**Sus scrofa CDK5 regulatory subunit associated protein 1 (CDK5RAP1) [ENSSSCP00000007736.3]**

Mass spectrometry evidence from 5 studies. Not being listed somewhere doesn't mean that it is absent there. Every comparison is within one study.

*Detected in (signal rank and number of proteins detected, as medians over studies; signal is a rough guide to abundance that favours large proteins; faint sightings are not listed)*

longissimus dorsi muscle | no. 560 of 5100 (1 study)
cerebral cortex | no. 750 of 4600 (1 study)
heart | no. 640 of 2400 (1 study)
caudate nucleus | no. 1300 of 5100 (1 study)
anterior pituitary cells | no. 2400 of 6400 (1 study)
artery | no. 1400 of 2100 (1 study)

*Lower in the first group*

6 months vs 0 months old, large-body Lijiang pigs, in longissimus dorsi muscle of large-body Lijiang pigs: quantified only in large 0 mo (n=3)
6 months vs 0 months old, small-body Lijiang pigs, in longissimus dorsi muscle of small-body Lijiang pigs: quantified only in small 0 mo (n=3)